## Pcolce Procollagen C-endopeptidase enhancer 1, Rattus norvegicus

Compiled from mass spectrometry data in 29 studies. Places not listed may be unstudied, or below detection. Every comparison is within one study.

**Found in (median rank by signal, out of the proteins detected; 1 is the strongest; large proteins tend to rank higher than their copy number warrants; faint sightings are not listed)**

• tendon  rank 11 of 220 (1 study)
• bone marrow mesenchymal stromal cells  rank 550 of 7300 (1 study)
• periodontal ligament  rank 160 of 600 (1 study)
• cerebrospinal fluid  rank 220 of 730 (2 studies, 140 to 300)
• cardiomyocyte-neuron co-culture  rank 580 of 2500 (1 study)
• urine  rank 550 of 1900 (1 study)
• skeletal muscle  rank 790 of 3400 (1 study)
• C6 cells  rank 570 of 1300 (1 study)
• cardiac fibroblasts  rank 860 of 2800 (1 study)
• astrocytes  rank 1000 of 3700 (1 study)
• skin  rank 530 of 780 (1 study)
• cochlea  rank 980 of 2000 (1 study)
• ovary  rank 1200 of 2400 (1 study)
• cardiomyocytes  rank 1900 of 4200 (2 studies, 1400 to 2400)
• lung  rank 2800 of 7600 (2 studies, 2600 to 3000)
• testis  rank 2600 of 5600 (1 study)
• atrial cardiomyocytes  rank 2400 of 4400 (1 study)
• submandibular gland  rank 2700 of 4700 (1 study)
• primitive heart tube  rank 3700 of 7100 (1 study)
• trigeminal ganglion  rank 3200 of 4800 (1 study)
• kidney  rank 3300 of 5100 (1 study)
• heart  rank 3500 of 5600 (2 studies, 2400 to 4600)
• right atrium  rank 3900 of 5700 (1 study)
• heart primordium  rank 4500 of 7200 (1 study)

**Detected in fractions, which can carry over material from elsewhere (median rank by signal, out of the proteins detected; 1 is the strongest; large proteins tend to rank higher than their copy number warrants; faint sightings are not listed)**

• C6 cells, culture medium  rank 7 of 630 (1 study)
• C6 cells, extracellular vesicles  rank 27 of 140 (1 study)
• neonatal ventricular myocytes, culture medium  rank 65 of 620 (1 study)
• L6 myoblasts, membranes  rank 880 of 6200 (1 study)
• liver, microsomes  rank 940 of 5400 (1 study)

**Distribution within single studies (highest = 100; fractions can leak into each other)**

• skeletal muscle 100, testis 19, lung 17, kidney 11
• tumor cell spheroids 100, microvascular fragment spheroids 33, angiotumoroids 27

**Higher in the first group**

• 1 day of differentiation vs undifferentiated myoblasts, in membrane-enriched fraction of rat L6 myoblast cell line differentiated into myotubes: 1.4× (n=3)
• 3 days of differentiation vs undifferentiated myoblasts, in membrane-enriched fraction of rat L6 myoblast cell line differentiated into myotubes: 1.7× (n=3)
• 7-day myotubes vs undifferentiated myoblasts, in membrane-enriched fraction of rat L6 myoblast cell line differentiated into myotubes: 1.7× (n=3)
• Tbx18 transduction vs GFP transduction, in neonatal rat ventricular myocytes in culture: 1.8× (n=5)

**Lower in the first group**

• angiotumoroid (tumor cells plus microvascular fragments) vs tumor cell spheroid, in angiotumoroids of primary rat breast tumor cells co-cultured with adipose-derived microvascular fragments in low-attachment culture vs spheroids of primary rat breast tumor cells grown in low-attachment culture: 3.7× (n=4)
• 150 µM proprotein convertase inhibitor vs DMSO, in serum-free culture medium of rat C6 glioma cells: 2.8× (n=3)

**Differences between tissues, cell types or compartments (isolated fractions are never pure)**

• cardiac fibroblasts vs cardiomyocytes, in Rattus norvegicus: 2.3× higher (n=3)
• leg muscle vs kidney, in Rattus norvegicus: 9× higher (n=4)
• testis vs kidney, in Rattus norvegicus: 1.7× higher (n=4)